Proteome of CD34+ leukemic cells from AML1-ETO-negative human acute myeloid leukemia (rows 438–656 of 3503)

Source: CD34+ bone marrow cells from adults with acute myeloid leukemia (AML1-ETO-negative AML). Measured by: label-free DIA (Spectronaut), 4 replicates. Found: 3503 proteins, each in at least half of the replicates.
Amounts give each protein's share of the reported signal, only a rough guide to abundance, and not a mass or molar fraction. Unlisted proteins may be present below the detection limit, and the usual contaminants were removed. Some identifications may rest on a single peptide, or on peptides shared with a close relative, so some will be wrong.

| gene | protein | share (ppm) |
| --- | --- | --- |
| ACLY | ATP-citrate synthase | 380 |
| U2SURP | U2 snRNP-associated SURP motif-containing protein | 380 |
| PDLIM1 | PDZ and LIM domain protein 1 | 380 |
| SAFB | Scaffold attachment factor B1 | 380 |
| ACTR3 | Actin-related protein 3 | 380 |
| LRRC27 | Leucine-rich repeat-containing protein 27 | 380 |
| RPS2 | Small ribosomal subunit protein uS5 | 380 |
| PRPF19 | Pre-mRNA-processing factor 19 | 380 |
| NANS | N-acetylneuraminate-9-phosphate synthase | 380 |
| PSMB2 | Proteasome subunit beta type-2 | 380 |
| EIF2S1 | Eukaryotic translation initiation factor 2 subunit 1 | 380 |
| CASP3 | Caspase-3 | 380 |
| CTSC | Dipeptidyl peptidase 1 | 380 |
| SAMHD1 | Deoxynucleoside triphosphate triphosphohydrolase SAMHD1 | 380 |
| ACIN1 | Apoptotic chromatin condensation inducer in the nucleus | 370 |
| KHDRBS1 | KH domain-containing, RNA-binding, signal transduction-associated protein 1 | 370 |
| ATP2A2 | Sarcoplasmic/endoplasmic reticulum calcium ATPase 2 | 370 |
| BTF3L4 | Transcription factor BTF3 homolog 4 | 370 |
| PRKDC | DNA-dependent protein kinase catalytic subunit | 370 |
| SEPTIN2 | Septin-2 | 370 |
| ATP5F1D | ATP synthase F(1) complex subunit delta, mitochondrial | 370 |
| SNX3 | Sorting nexin-3 | 370 |
| ANXA6 | Annexin A6 | 370 |
| TARS1 | Threonine--tRNA ligase 1, cytoplasmic | 370 |
| FSCN1 | Fascin | 370 |
| CCT2 | T-complex protein 1 subunit beta | 370 |
| RCC1 | Regulator of chromosome condensation | 370 |
| HNRNPA3 | Heterogeneous nuclear ribonucleoprotein A3 | 360 |
| AKR1A1 | Aldo-keto reductase family 1 member A1 | 360 |
| TCP1 | T-complex protein 1 subunit alpha | 360 |
| ESYT1 | Extended synaptotagmin-1 | 360 |
| SF3B1 | Splicing factor 3B subunit 1 | 360 |
| EIF3B | Eukaryotic translation initiation factor 3 subunit B | 360 |
| HMGB3 | High mobility group protein B3 | 360 |
| GOT2 | Aspartate aminotransferase, mitochondrial | 360 |
| ATIC | Bifunctional purine biosynthesis protein ATIC | 360 |
| RPS27L | Ribosomal protein eS27-like | 360 |
| HLA-B | HLA class I histocompatibility antigen, B alpha chain | 360 |
| PYCARD | Apoptosis-associated speck-like protein containing a CARD | 360 |
| PML | Protein PML | 360 |
| AHSA1 | Activator of 90 kDa heat shock protein ATPase homolog 1 | 360 |
| LRRC59 | Leucine-rich repeat-containing protein 59 | 350 |
| RCN1 | Reticulocalbin-1 | 350 |
| SNRPA1 | U2 small nuclear ribonucleoprotein A' | 350 |
| NOP56 | Nucleolar protein 56 | 350 |
| NUDT21 | Cleavage and polyadenylation specificity factor subunit 5 | 350 |
| RPS9 | Small ribosomal subunit protein uS4 | 350 |
| AKR7A2 | Aflatoxin B1 aldehyde reductase member 2 | 350 |
| VASP | Vasodilator-stimulated phosphoprotein | 350 |
| RPL9 | Large ribosomal subunit protein uL6 | 350 |
| GIMAP4 | GTPase IMAP family member 4 | 350 |
| GET3 | ATPase GET3 | 350 |
| EFHD2 | EF-hand domain-containing protein D2 | 350 |
| FERMT3 | Fermitin family homolog 3 | 350 |
| ABRACL | Costars family protein ABRACL | 350 |
| SPTBN1 | Spectrin beta chain, non-erythrocytic 1 | 350 |
| NACA | Nascent polypeptide-associated complex subunit alpha, muscle-specific form | 350 |
| PSMA3 | Proteasome subunit alpha type-3 | 350 |
| TTN | Titin | 350 |
| SH3BP1 | SH3 domain-binding protein 1 | 350 |
| IFI16 | Gamma-interferon-inducible protein 16 | 340 |
| CDCA7 | Cell division cycle-associated protein 7 | 340 |
| CAPG | Macrophage-capping protein | 340 |
| EIF4EBP1 | Eukaryotic translation initiation factor 4E-binding protein 1 | 340 |
| PUF60 | Poly(U)-binding-splicing factor PUF60 | 340 |
| PA2G4 | Proliferation-associated protein 2G4 | 340 |
| PAK2 | Serine/threonine-protein kinase PAK 2 | 340 |
| CDC5L | Cell division cycle 5-like protein | 340 |
| MAT2A | S-adenosylmethionine synthase isoform type-2 | 340 |
| TMOD3 | Tropomodulin-3 | 340 |
| TIMM8A | Mitochondrial import inner membrane translocase subunit Tim8 A | 340 |
| ECH1 | Delta(3,5)-Delta(2,4)-dienoyl-CoA isomerase, mitochondrial | 340 |
| ZNF207 | BUB3-interacting and GLEBS motif-containing protein ZNF207 | 340 |
| H2AX | Histone H2AX | 340 |
| CCT4 | T-complex protein 1 subunit delta | 330 |
| COTL1 | Coactosin-like protein | 330 |
| RPLP2 | Large ribosomal subunit protein P2 | 330 |
| MAT2B | Methionine adenosyltransferase 2 subunit beta | 330 |
| HTT | Huntingtin | 330 |
| PGLS | 6-phosphogluconolactonase | 330 |
| TPP1 | Tripeptidyl-peptidase 1 | 330 |
| NIPSNAP3A | Protein NipSnap homolog 3A | 330 |
| PSMC3 | 26S proteasome regulatory subunit 6A | 330 |
| DBNL | Drebrin-like protein | 330 |
| SELENOH | Selenoprotein H | 330 |
| RPL21 | Large ribosomal subunit protein eL21 | 330 |
| UQCRFS1 | Cytochrome b-c1 complex subunit Rieske, mitochondrial | 330 |
| COX17 | Cytochrome c oxidase copper chaperone | 330 |
| CYB5R3 | NADH-cytochrome b5 reductase 3 | 330 |
| CSK | Tyrosine-protein kinase CSK | 330 |
| ENO2 | Gamma-enolase | 330 |
| PCLO | Protein piccolo | 330 |
| CYRIB | CYFIP-related Rac1 interactor B | 320 |
| ANKEF1 | Ankyrin repeat and EF-hand domain-containing protein 1 | 320 |
| GATD3 | Glutamine amidotransferase-like class 1 domain-containing protein 3, mitochondrial | 320 |
| ALDH4A1 | Delta-1-pyrroline-5-carboxylate dehydrogenase, mitochondrial | 320 |
| CD99 | CD99 antigen | 320 |
| WIPF1 | WAS/WASL-interacting protein family member 1 | 320 |
| LBR | Delta(14)-sterol reductase LBR | 320 |
| RTN4 | Reticulon-4 | 320 |
| COPZ1 | Coatomer subunit zeta-1 | 320 |
| SSR1 | Translocon-associated protein subunit alpha | 320 |
| XPNPEP1 | Xaa-Pro aminopeptidase 1 | 320 |
| PSIP1 | PC4 and SFRS1-interacting protein | 320 |
| ALDH9A1 | 4-trimethylaminobutyraldehyde dehydrogenase | 320 |
| HYOU1 | Hypoxia up-regulated protein 1 | 320 |
| H1-4 | Histone H1.4 | 310 |
| DDX42 | ATP-dependent RNA helicase DDX42 | 310 |
| S100A6 | Protein S100-A6 | 310 |
| TPP2 | Tripeptidyl-peptidase 2 | 310 |
| RAD23B | UV excision repair protein RAD23 homolog B | 310 |
| RPS18 | Small ribosomal subunit protein uS13 | 310 |
| CCT6A | T-complex protein 1 subunit zeta | 310 |
| EPN1 | Epsin-1 | 310 |
| PSMA5 | Proteasome subunit alpha type-5 | 310 |
| HPRT1 | Hypoxanthine-guanine phosphoribosyltransferase | 310 |
| SUGT1 | Protein SGT1 homolog | 310 |
| XRN2 | 5'-3' exoribonuclease 2 | 310 |
| FTH1 | Ferritin heavy chain | 310 |
| HNRNPAB | Heterogeneous nuclear ribonucleoprotein A/B | 310 |
| EIF6 | Eukaryotic translation initiation factor 6 | 300 |
| STK26 | Serine/threonine-protein kinase 26 | 300 |
| ACTR1A | Alpha-centractin | 300 |
| RUVBL1 | RuvB-like 1 | 300 |
| PPP1R7 | Protein phosphatase 1 regulatory subunit 7 | 300 |
| TOP2B | DNA topoisomerase 2-beta | 300 |
| MPO | Myeloperoxidase | 300 |
| CTSZ | Cathepsin Z | 300 |
| S100A9 | Protein S100-A9 | 300 |
| CLTA | Clathrin light chain A | 300 |
| PTPRC | Receptor-type tyrosine-protein phosphatase C | 300 |
| ATP5PB | ATP synthase peripheral stalk subunit b, mitochondrial | 300 |
| RUVBL2 | RuvB-like 2 | 300 |
| SCP2 | Sterol carrier protein 2 | 300 |
| IGHG1 | Immunoglobulin heavy constant gamma 1 | 300 |
| MAPK1 | Mitogen-activated protein kinase 1 | 300 |
| STING1 | Stimulator of interferon genes protein | 300 |
| RANBP2 | E3 SUMO-protein ligase RanBP2 | 300 |
| CBX3 | Chromobox protein homolog 3 | 300 |
| TXNDC5 | Thioredoxin domain-containing protein 5 | 300 |
| SNRPE | Small nuclear ribonucleoprotein E | 300 |
| COMT | Catechol O-methyltransferase | 300 |
| PPM1G | Protein phosphatase 1G | 300 |
| WBP11 | WW domain-binding protein 11 | 300 |
| YWHAG | 14-3-3 protein gamma | 300 |
| EPS15 | Epidermal growth factor receptor substrate 15 | 300 |
| RAB14 | Ras-related protein Rab-14 | 300 |
| IDH3A | Isocitrate dehydrogenase [NAD] subunit alpha, mitochondrial | 300 |
| SPTAN1 | Spectrin alpha chain, non-erythrocytic 1 | 300 |
| POLDIP3 | Polymerase delta-interacting protein 3 | 300 |
| ANXA4 | Annexin A4 | 300 |
| PGRMC1 | Membrane-associated progesterone receptor component 1 | 300 |
| RAB5C | Ras-related protein Rab-5C | 300 |
| VPS4B | Vacuolar protein sorting-associated protein 4B | 290 |
| ATP2A3 | Sarcoplasmic/endoplasmic reticulum calcium ATPase 3 | 290 |
| RPL26 | Large ribosomal subunit protein uL24 | 290 |
| SAFB2 | Scaffold attachment factor B2 | 290 |
| ARHGAP1 | Rho GTPase-activating protein 1 | 290 |
| SRSF6 | Serine/arginine-rich splicing factor 6 | 290 |
| GSR | Glutathione reductase, mitochondrial | 290 |
| TUBB4A | Tubulin beta-4A chain | 290 |
| MESD | LRP chaperone MESD | 290 |
| APBB1IP | Amyloid beta A4 precursor protein-binding family B member 1-interacting protein | 290 |
| CRKL | Crk-like protein | 290 |
| ESPNL | Espin-like protein | 290 |
| CHCHD3 | MICOS complex subunit MIC19 | 290 |
| MGST1 | Microsomal glutathione S-transferase 1 | 290 |
| GSPT2 | Eukaryotic peptide chain release factor GTP-binding subunit ERF3B | 290 |
| CUTA | Protein CutA | 290 |
| CAPN1 | Calpain-1 catalytic subunit | 280 |
| AHNAK2 | Protein AHNAK2 | 280 |
| EIF3H | Eukaryotic translation initiation factor 3 subunit H | 280 |
| SSRP1 | FACT complex subunit SSRP1 | 280 |
| TAPBP | Tapasin | 280 |
| CBR1 | Carbonyl reductase [NADPH] 1 | 280 |
| UQCRC2 | Cytochrome b-c1 complex subunit 2, mitochondrial | 280 |
| GNB2 | Guanine nucleotide-binding protein G(I)/G(S)/G(T) subunit beta-2 | 280 |
| CAND1 | Cullin-associated NEDD8-dissociated protein 1 | 280 |
| BUB3 | Mitotic checkpoint protein BUB3 | 280 |
| DDX3X | ATP-dependent RNA helicase DDX3X | 280 |
| BAX | Apoptosis regulator BAX | 280 |
| TPR | Nucleoprotein TPR | 280 |
| LAMP1 | Lysosome-associated membrane glycoprotein 1 | 280 |
| TOR1AIP1 | Torsin-1A-interacting protein 1 | 280 |
| SRP9 | Signal recognition particle 9 kDa protein | 280 |
| NDUFB11 | NADH dehydrogenase [ubiquinone] 1 beta subcomplex subunit 11, mitochondrial | 280 |
| MDH1 | Malate dehydrogenase, cytoplasmic | 280 |
| HMGN4 | High mobility group nucleosome-binding domain-containing protein 4 | 280 |
| VRK1 | Serine/threonine-protein kinase VRK1 | 280 |
| NUMA1 | Nuclear mitotic apparatus protein 1 | 280 |
| EIF2S2 | Eukaryotic translation initiation factor 2 subunit 2 | 280 |
| DDX5 | Probable ATP-dependent RNA helicase DDX5 | 280 |
| RPL34 | Large ribosomal subunit protein eL34 | 280 |
| GNS | N-acetylglucosamine-6-sulfatase | 280 |
| RPRD1B | Regulation of nuclear pre-mRNA domain-containing protein 1B | 280 |
| SH3KBP1 | SH3 domain-containing kinase-binding protein 1 | 270 |
| UQCRC1 | Cytochrome b-c1 complex subunit 1, mitochondrial | 270 |
| UGGT1 | UDP-glucose:glycoprotein glucosyltransferase 1 | 270 |
| NOLC1 | Nucleolar and coiled-body phosphoprotein 1 | 270 |
| ACACA | Acetyl-CoA carboxylase 1 | 270 |
| EIF3A | Eukaryotic translation initiation factor 3 subunit A | 270 |
| PAICS | Bifunctional phosphoribosylaminoimidazole carboxylase/phosphoribosylaminoimidazole succinocarboxamide synthetase | 270 |
| ATP6V1A | V-type proton ATPase catalytic subunit A | 270 |
| MCM3 | DNA replication licensing factor MCM3 | 270 |
| DNAJC8 | DnaJ homolog subfamily C member 8 | 270 |
| PSMC2 | 26S proteasome regulatory subunit 7 | 270 |
| RPS28 | Small ribosomal subunit protein eS28 | 270 |
| MT-CO2 | Cytochrome c oxidase subunit 2 | 270 |
| PRKAR1A | cAMP-dependent protein kinase type I-alpha regulatory subunit | 270 |
| SFXN3 | Sideroflexin-3 | 270 |
| MLPH | Melanophilin | 270 |
| GRB2 | Growth factor receptor-bound protein 2 | 270 |
| MLEC | Malectin | 270 |
| NUP50 | Nuclear pore complex protein Nup50 | 270 |
| ALDH2 | Aldehyde dehydrogenase, mitochondrial | 270 |
| FLNB | Filamin-B | 270 |
| SOD1 | Superoxide dismutase [Cu-Zn] | 270 |
| MAVS | Mitochondrial antiviral-signaling protein | 270 |
| TMEM109 | Voltage-gated monoatomic cation channel TMEM109 | 260 |